== NCU07733 (Probable electron transfer flavoprotein subunit beta) in Neurospora crassa ==

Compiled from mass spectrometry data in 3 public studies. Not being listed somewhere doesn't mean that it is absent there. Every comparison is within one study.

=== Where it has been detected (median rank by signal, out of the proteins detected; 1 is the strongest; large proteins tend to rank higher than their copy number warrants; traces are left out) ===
- cultured cells: no. 370 of 3200 (2 studies, 340 to 400)
- conidia: no. 430 of 3600 (1 study)
- mycelium: no. 620 of 3600 (1 study)